## mdu (Meduse), Drosophila melanogaster [Q9VYM2]

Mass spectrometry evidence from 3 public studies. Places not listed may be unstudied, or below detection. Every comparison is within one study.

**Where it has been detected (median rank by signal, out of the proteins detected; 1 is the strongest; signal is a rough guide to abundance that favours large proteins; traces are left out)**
midgut: #1500 of 2400 (1 study)
prepupa: #3500 of 6900 (1 study)

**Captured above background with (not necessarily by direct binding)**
MIM-Emerald pull-down vs yw control pull-down — anti-GFP pull-downs from salivary glands of third instar Drosophila melanogaster larvae — 5.8x (n=4)